PNN Pinin, Sus scrofa [A0A287AI71]

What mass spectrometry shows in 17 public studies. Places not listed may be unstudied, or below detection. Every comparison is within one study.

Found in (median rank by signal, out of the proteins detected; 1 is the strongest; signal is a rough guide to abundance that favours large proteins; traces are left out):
- endometrium	rank 500 of 5100 (1 study)
- granulosa cells	rank 500 of 3700 (2 studies, 220 to 770)
- anterior pituitary cells	rank 1400 of 6400 (1 study)
- pancreatic ductal organoids	rank 1800 of 8300 (1 study)
- peripheral blood mononuclear cells	rank 1100 of 2800 (1 study)
- ileum	rank 1200 of 3300 (1 study)
- distal colon	rank 1200 of 3200 (1 study)
- pancreas	rank 1800 of 6500 (2 studies, 1600 to 2100)
- cecum	rank 1400 of 3500 (1 study)
- airway leukocytes	rank 1200 of 2400 (1 study)
- glomerulus	rank 920 of 1400 (1 study)
- jejunum	rank 1700 of 3500 (1 study)
- liver	rank 2300 of 5600 (1 study)
- IPEC-J2 cells (Sus scrofa with Salmonella enterica)	rank 1400 of 2100 (1 study)
- lung	rank 2300 of 4600 (1 study)
- lung	rank 2200 of 4200 (2 studies, 1400 to 3000)
- lung lower lobe	rank 2100 of 3200 (1 study)
- duodenum	rank 2400 of 3500 (1 study)
- left ventricle	rank 3500 of 5000 (1 study)
- right ventricle	rank 3500 of 5000 (1 study)
- left atrium	rank 3600 of 5200 (1 study)